# Lysosome immunopurification from mouse liver: LysoTag versus untagged control pull-downs [1-216 of 1297]

LysoTag mice carry an epitope-tagged lysosomal membrane protein, so intact lysosomes can be rapidly immunoisolated from a chosen tissue. Here the same pull-down was run on livers of adult tagged mice and of untagged control mice. Proteins recovered from untagged livers mark nonspecific background. Proteins much higher in the tagged pull-down are those that co-purify with lysosomes.

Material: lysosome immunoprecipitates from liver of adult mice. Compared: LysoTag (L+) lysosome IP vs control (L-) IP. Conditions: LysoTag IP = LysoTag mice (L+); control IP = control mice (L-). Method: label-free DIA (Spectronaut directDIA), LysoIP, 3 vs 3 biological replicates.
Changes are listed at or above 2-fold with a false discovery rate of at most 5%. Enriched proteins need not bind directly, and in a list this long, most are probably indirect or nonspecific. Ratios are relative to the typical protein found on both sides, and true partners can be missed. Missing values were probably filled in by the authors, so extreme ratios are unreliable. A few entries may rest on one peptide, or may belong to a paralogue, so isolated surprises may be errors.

Of 4801 proteins tested, 1297 were enriched.

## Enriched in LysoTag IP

| gene | description | factor | same direction in |
| --- | --- | --- | --- |
| Scpep1 | Retinoid-inducible serine carboxypeptidase | 390x | 3/3 |
| Lamtor1 | Ragulator complex protein LAMTOR1 | 370x | 3/3 |
| Gm2a | Ganglioside GM2 activator | 270x | 3/3 |
| Acp2 | Lysosomal acid phosphatase | 260x | 3/3 |
| Hexb | Beta-hexosaminidase subunit beta | 230x | 3/3 |
| Lamtor2 | Ragulator complex protein LAMTOR2 | 200x | 3/3 |
| Ctsc | Dipeptidyl peptidase 1 | 200x | 3/3 |
| Dnase2 | Deoxyribonuclease-2-alpha | 200x | 3/3 |
| Glb1 | Beta-galactosidase | 200x | 3/3 |
| Tmem256 | Transmembrane protein 256 | 190x | 3/3 |
| Pla2g15 | Lysosomal phospholipase A and acyltransferase | 190x | 3/3 |
| Ppt2 | Lysosomal thioesterase PPT2 | 180x | 3/3 |
| Aga | N(4)-(beta-N-acetylglucosaminyl)-L-asparaginase | 180x | 3/3 |
| Naga | Alpha-N-acetylgalactosaminidase | 170x | 3/3 |
| Bloc1s1 | Biogenesis of lysosome-related organelles complex 1 subunit 1 | 170x | 3/3 |
| Slc17a5 | Sialin | 160x | 3/3 |
| Ppt1 | Palmitoyl-protein thioesterase 1 | 160x | 3/3 |
| Prcp | Lysosomal Pro-X carboxypeptidase | 160x | 3/3 |
| Epdr1 | Mammalian ependymin-related protein 1 | 160x | 3/3 |
| Rabl2 | Rab-like protein 2A | 150x | 3/3 |
| Lamtor5 | Ragulator complex protein LAMTOR5 | 150x | 3/3 |
| Ostm1 | Osteopetrosis-associated transmembrane protein 1 | 140x | 3/3 |
| Atraid | All-trans retinoic acid-induced differentiation factor | 140x | 3/3 |
| Galns | N-acetylgalactosamine-6-sulfatase | 140x | 3/3 |
| Hp | Haptoglobin | 140x | 3/3 |
| Neu1 | Sialidase-1 | 140x | 3/3 |
| Psap | Prosaposin | 130x | 3/3 |
| Napsa | Napsin-A | 130x | 3/3 |
| Scarb2 | Lysosome membrane protein 2 | 120x | 3/3 |
| Ctso | Cathepsin O | 120x | 3/3 |
| Gusb | Beta-glucuronidase | 120x | 3/3 |
| Smpd1 | Sphingomyelin phosphodiesterase | 120x | 3/3 |
| Plbd2 | Putative phospholipase B-like 2 | 120x | 3/3 |
| Creg1 | Protein CREG1 | 120x | 3/3 |
| H2-DMa | Class II histocompatibility antigen, M alpha chain | 120x | 3/3 |
| Arsb | Arylsulfatase B | 120x | 3/3 |
| Snapin | SNARE-associated protein Snapin | 120x | 3/3 |
| Slc35b2 | Adenosine 3'-phospho 5'-phosphosulfate transporter 1 | 120x | 3/3 |
| Nhlrc3 | NHL repeat-containing protein 3 | 110x | 3/3 |
| Slc35e1 | Solute carrier family 35 member E1 | 110x | 3/3 |
| Slc46a1 | Proton-coupled folate transporter | 110x | 3/3 |
| Npc1 | NPC intracellular cholesterol transporter 1 | 110x | 3/3 |
| Lgals3bp | Galectin-3-binding protein | 110x | 3/3 |
| Jtb | Protein JTB | 110x | 3/3 |
| Gba1 | Lysosomal acid glucosylceramidase | 110x | 3/3 |
| Ctbs | Di-N-acetylchitobiase | 110x | 3/3 |
| Lamtor3 | Ragulator complex protein LAMTOR3 | 110x | 3/3 |
| Ctsb | Cathepsin B | 110x | 3/3 |
| Gla | Alpha-galactosidase A | 110x | 3/3 |
| Gltpd2 | Glycolipid transfer protein domain-containing protein 2 | 110x | 3/3 |
| Ctsf | Cathepsin F | 100x | 3/3 |
| Pi4k2a | Phosphatidylinositol 4-kinase type 2-alpha | 100x | 3/3 |
| Lamp2 | Lysosome-associated membrane glycoprotein 2 | 99x | 3/3 |
| Hamp2 | Hepcidin-2 | 99x | 3/3 |
| Tmem106b | Transmembrane protein 106B | 99x | 3/3 |
| Sidt2 | SID1 transmembrane family member 2 | 97x | 3/3 |
| Arsa | Arylsulfatase A | 97x | 3/3 |
| Manba | Beta-mannosidase | 97x | 3/3 |
| Arl8b | ADP-ribosylation factor-like protein 8B | 96x | 3/3 |
| Arl8a | ADP-ribosylation factor-like protein 8A | 92x | 3/3 |
| Spp2 | Secreted phosphoprotein 24 | 91x | 3/3 |
| Tm7sf3 | Transmembrane 7 superfamily member 3 | 88x | 3/3 |
| Atp6v0d1 | V-type proton ATPase subunit d 1 | 88x | 3/3 |
| Apod | Apolipoprotein D | 88x | 3/3 |
| Gpld1 | Phosphatidylinositol-glycan-specific phospholipase D | 87x | 3/3 |
| Slc31a2 | Protein SLC31A2 | 87x | 3/3 |
| Chil3 | Chitinase-like protein 3 | 86x | 3/3 |
| Rnase4 | Ribonuclease 4 | 86x | 3/3 |
| Dpp7 | Dipeptidyl peptidase 2 | 86x | 3/3 |
| Abcb6 | ATP-binding cassette sub-family B member 6 | 85x | 3/3 |
| Lgmn | Legumain | 85x | 3/3 |
| Gaa | Lysosomal alpha-glucosidase | 84x | 3/3 |
| Lipa | Lysosomal acid lipase/cholesteryl ester hydrolase | 84x | 3/3 |
| B3gat3 | Galactosylgalactosylxylosylprotein 3-beta-glucuronosyltransferase 3 | 84x | 3/3 |
| Ctsa | Lysosomal protective protein | 84x | 3/3 |
| Lamtor4 | Ragulator complex protein LAMTOR4 | 83x | 3/3 |
| Borcs8 | BLOC-1-related complex subunit 8 | 82x | 3/3 |
| Man2b2 | Epididymis-specific alpha-mannosidase | 82x | 3/3 |
| Slc11a2 | Natural resistance-associated macrophage protein 2 | 82x | 3/3 |
| Asah1 | Acid ceramidase | 80x | 3/3 |
| Vamp1 | Vesicle-associated membrane protein 1 | 80x | 3/3 |
| Rab9a | Ras-related protein Rab-9A | 80x | 3/3 |
| Slc38a9 | Neutral amino acid transporter 9 | 80x | 3/3 |
| Sft2d3 | Vesicle transport protein SFT2C | 79x | 3/3 |
| P2rx4 | P2X purinoceptor 4 | 79x | 3/3 |
| St6gal1 | Beta-galactoside alpha-2,6-sialyltransferase 1 | 79x | 3/3 |
| Slc10a5 | Sodium/bile acid cotransporter 5 | 79x | 3/3 |
| St3gal1 | CMP-N-acetylneuraminate-beta-galactosamide-alpha-2,3-sialyltransferase 1 | 79x | 3/3 |
| Siae | Sialate O-acetylesterase | 79x | 3/3 |
| Tmem165 | Putative divalent cation/proton antiporter TMEM165 | 78x | 3/3 |
| Tm9sf4 | Transmembrane 9 superfamily member 4 | 78x | 3/3 |
| Pld4 | 5'-3' exonuclease PLD4 | 77x | 3/3 |
| Npc2 | NPC intracellular cholesterol transporter 2 | 77x | 3/3 |
| Syngr2 | Synaptogyrin-2 | 77x | 3/3 |
| Golim4 | Golgi integral membrane protein 4 | 77x | 3/3 |
| Mgat2 | Alpha-1,6-mannosyl-glycoprotein 2-beta-N-acetylglucosaminyltransferase | 76x | 3/3 |
| Man2b1 | Lysosomal alpha-mannosidase | 76x | 3/3 |
| Itfg1 | T-cell immunomodulatory protein | 76x | 3/3 |
| Plbd1 | Phospholipase B-like 1 | 76x | 3/3 |
| Slc15a4 | Solute carrier family 15 member 4 | 76x | 3/3 |
| Tm9sf3 | Transmembrane 9 superfamily member 3 | 75x | 3/3 |
| Saa2 | Serum amyloid A-2 protein | 75x | 3/3 |
| Igfbp1 | Insulin-like growth factor-binding protein 1 | 75x | 3/3 |
| Man2a1 | Alpha-mannosidase 2 | 75x | 3/3 |
| Dnase1 | Deoxyribonuclease-1 | 75x | 3/3 |
| Slc38a7 | Sodium-coupled neutral amino acid transporter 7 | 74x | 3/3 |
| Ggh | Gamma-glutamyl hydrolase | 74x | 3/3 |
| Yipf3 | Protein YIPF3 | 74x | 3/3 |
| Hgsnat | Heparan-alpha-glucosaminide N-acetyltransferase | 74x | 3/3 |
| Pgghg | Protein-glucosylgalactosylhydroxylysine glucosidase | 73x | 3/3 |
| Dipk2a | Divergent protein kinase domain 2A | 73x | 3/3 |
| Ctsd | Cathepsin D | 72x | 3/3 |
| St3gal5 | Lactosylceramide alpha-2,3-sialyltransferase | 72x | 3/3 |
| Ttr | Transthyretin | 71x | 3/3 |
| Dram2 | DNA damage-regulated autophagy modulator protein 2 | 71x | 3/3 |
| Cd68 | Macrosialin | 71x | 3/3 |
| Slc36a1 | Proton-coupled amino acid transporter 1 | 70x | 3/3 |
| Rnaset2 | Ribonuclease T2 | 69x | 3/3 |
| Kiaa2013 | Uncharacterized protein KIAA2013 | 69x | 3/3 |
| Slc2a8 | Solute carrier family 2, facilitated glucose transporter member 8 | 68x | 3/3 |
| Fgl1 | Fibrinogen-like protein 1 | 68x | 3/3 |
| Nucb1 | Nucleobindin-1 | 68x | 3/3 |
| Hexa | Beta-hexosaminidase subunit alpha | 68x | 3/3 |
| Lamp1 | Lysosome-associated membrane glycoprotein 1 | 67x | 3/3 |
| Glmp | Glycosylated lysosomal membrane protein | 67x | 3/3 |
| Itm2b | Integral membrane protein 2B | 67x | 3/3 |
| Stx8 | Syntaxin-8 | 66x | 3/3 |
| Spns1 | Protein spinster homolog 1 | 66x | 3/3 |
| Serpina3m | Serine protease inhibitor A3M | 66x | 3/3 |
| Angptl3 | Angiopoietin-related protein 3 | 65x | 3/3 |
| Tmed4 | Transmembrane emp24 domain-containing protein 4 | 64x | 3/3 |
| Man1a1 | Mannosyl-oligosaccharide 1,2-alpha-mannosidase IA | 64x | 3/3 |
| Agt | Angiotensinogen | 64x | 3/3 |
| Vamp7 | Vesicle-associated membrane protein 7 | 64x | 3/3 |
| Plscr1 | Phospholipid scramblase 1 | 63x | 3/3 |
| C1galt1c1 | C1GALT1-specific chaperone 1 | 63x | 3/3 |
| Cfb | Complement factor B | 63x | 3/3 |
| Cpq | Carboxypeptidase Q | 63x | 3/3 |
| Mgat1 | Alpha-1,3-mannosyl-glycoprotein 2-beta-N-acetylglucosaminyltransferase | 63x | 3/3 |
| Ctsl | Procathepsin L | 63x | 3/3 |
| Gns | N-acetylglucosamine-6-sulfatase | 61x | 3/3 |
| Ctsz | Cathepsin Z | 61x | 3/3 |
| Stard3nl | STARD3 N-terminal-like protein | 61x | 3/3 |
| Extl2 | Exostosin-like 2 | 60x | 3/3 |
| Pip4p1 | Type 1 phosphatidylinositol 4,5-bisphosphate 4-phosphatase | 60x | 3/3 |
| Arfrp1 | ADP-ribosylation factor-related protein 1 | 60x | 3/3 |
| Tlr3 | Toll-like receptor 3 | 59x | 3/3 |
| Fuca1 | Tissue alpha-L-fucosidase | 59x | 3/3 |
| Bloc1s2 | Biogenesis of lysosome-related organelles complex 1 subunit 2 | 59x | 3/3 |
| Serpinf1 | Pigment epithelium-derived factor | 59x | 3/3 |
| Vnn1 | Pantetheinase | 58x | 3/3 |
| Grn | Progranulin | 57x | 3/3 |
| H2-Q8 | H-2 class I histocompatibility antigen, Q8 alpha chain | 57x | 3/3 |
| Selenop | Selenoprotein P | 56x | 3/3 |
| Borcs5 | BLOC-1-related complex subunit 5 | 56x | 3/3 |
| Spint1 | Kunitz-type protease inhibitor 1 | 56x | 3/3 |
| Borcs6 | BLOC-1-related complex subunit 6 | 56x | 3/3 |
| Ggt6 | Glutathione hydrolase 6 | 56x | 3/3 |
| Itih4 | Inter alpha-trypsin inhibitor, heavy chain 4 | 56x | 3/3 |
| Clcn7 | H(+)/Cl(-) exchange transporter 7 | 55x | 3/3 |
| Smpdl3a | Cyclic GMP-AMP phosphodiesterase SMPDL3A | 55x | 3/3 |
| Slc46a3 | Lysosomal proton-coupled steroid conjugate and bile acid symporter SLC46A3 | 55x | 3/3 |
| Tfr2 | Transferrin receptor protein 2 | 55x | 3/3 |
| Ctss | Cathepsin S | 54x | 3/3 |
| Pld3 | 5'-3' exonuclease PLD3 | 54x | 3/3 |
| Arl5a | ADP-ribosylation factor-like protein 5A | 53x | 3/3 |
| Sparc | SPARC | 53x | 3/3 |
| Asah2 | Neutral ceramidase | 52x | 3/3 |
| Tom1 | Target of Myb1 membrane trafficking protein | 52x | 3/3 |
| St3gal3 | CMP-N-acetylneuraminate-beta-1,4-galactoside alpha-2,3-sialyltransferase | 52x | 3/3 |
| Atp6ap1 | V-type proton ATPase subunit S1 | 52x | 3/3 |
| Igfbp2 | Insulin-like growth factor-binding protein 2 | 51x | 3/3 |
| Serpina3n | Serine protease inhibitor A3N | 51x | 3/3 |
| Spryd7 | SPRY domain-containing protein 7 | 51x | 3/3 |
| Arl1 | ADP-ribosylation factor-like protein 1 | 50x | 3/3 |
| Ncstn | Nicastrin | 50x | 3/3 |
| Cant1 | Soluble calcium-activated nucleotidase 1 | 50x | 3/3 |
| Mreg | Melanoregulin | 50x | 3/3 |
| Sec22a | Vesicle-trafficking protein SEC22a | 50x | 3/3 |
| Tmem87a | Transmembrane protein 87A | 49x | 3/3 |
| Tmem106a | Transmembrane protein 106A | 49x | 3/3 |
| Galnt2 | Polypeptide N-acetylgalactosaminyltransferase 2 | 49x | 3/3 |
| Cln5 | Bis(monoacylglycero)phosphate synthase CLN5 | 49x | 3/3 |
| Ctsh | Pro-cathepsin H | 49x | 3/3 |
| Cacfd1 | Calcium channel flower homolog | 49x | 3/3 |
| Ubiad1 | UbiA prenyltransferase domain-containing protein 1 | 48x | 3/3 |
| Pip4p2 | Type 2 phosphatidylinositol 4,5-bisphosphate 4-phosphatase | 48x | 3/3 |
| Galc | Galactocerebrosidase | 48x | 3/3 |
| Tmem175 | Endosomal/lysosomal proton channel TMEM175 | 48x | 3/3 |
| Bet1l | BET1-like protein | 47x | 3/3 |
| Tmem87b | Transmembrane protein 87B | 47x | 3/3 |
| Abca3 | Phospholipid-transporting ATPase ABCA3 | 47x | 3/3 |
| Golga2 | Golgin subfamily A member 2 | 47x | 3/3 |
| Lyz2 | Lysozyme C-2 | 47x | 3/3 |
| Rarres2 | Retinoic acid receptor responder protein 2 | 47x | 3/3 |
| Naaa | N-acylethanolamine-hydrolyzing acid amidase | 46x | 3/3 |
| Atp9a | Probable phospholipid-transporting ATPase IIA | 46x | 3/3 |
| Atp6v1e1 | V-type proton ATPase subunit E 1 | 46x | 3/3 |
| Akt1s1 | Proline-rich AKT1 substrate 1 | 45x | 3/3 |
| Lcn2 | Neutrophil gelatinase-associated lipocalin | 45x | 3/3 |
| Gosr1 | Golgi SNAP receptor complex member 1 | 45x | 3/3 |
| Slc7a2 | Cationic amino acid transporter 2 | 44x | 3/3 |
| Tmem168 | Transmembrane protein 168 | 44x | 3/3 |
| Cux1 | Homeobox protein cut-like 1 | 44x | 3/3 |
| Tmem59 | Transmembrane protein 59 | 44x | 3/3 |
| Ndst1 | Bifunctional heparan sulfate N-deacetylase/N-sulfotransferase 1 | 44x | 3/3 |
| Cst3 | Cystatin-C | 44x | 3/3 |
| Pam | Peptidyl-glycine alpha-amidating monooxygenase | 44x | 3/3 |
| Clcn3 | H(+)/Cl(-) exchange transporter 3 | 43x | 3/3 |
| Rufy1 | RUN and FYVE domain-containing protein 1 | 43x | 3/3 |
| Fn1 | Fibronectin | 43x | 3/3 |
| Aph1a | Gamma-secretase subunit APH-1A | 43x | 3/3 |
| Mpeg1 | Macrophage-expressed gene 1 protein | 43x | 3/3 |
| Sdf4 | 45 kDa calcium-binding protein | 43x | 3/3 |
| Vsig10l | V-set and immunoglobulin domain-containing protein 10-like | 43x | 3/3 |
| Serpine2 | Glia-derived nexin | 43x | 3/3 |

Lysosomal hydrolases (Hexb, Glb1, Acp2, Ctsc, Naga, Galns, Ppt1, Ppt2), membrane proteins such as sialin (Slc17a5) and the ClC-7 subunit Ostm1, and the Ragulator subunits LAMTOR1, LAMTOR2 and LAMTOR5 dominate the enriched rows. Ragulator anchors mTORC1 signalling machinery on the lysosomal surface. Because the control pull-down recovers little of these proteins, the fold values measure enrichment over background rather than abundance, and plasma proteins such as haptoglobin and apolipoprotein A-V may reflect endocytosed cargo.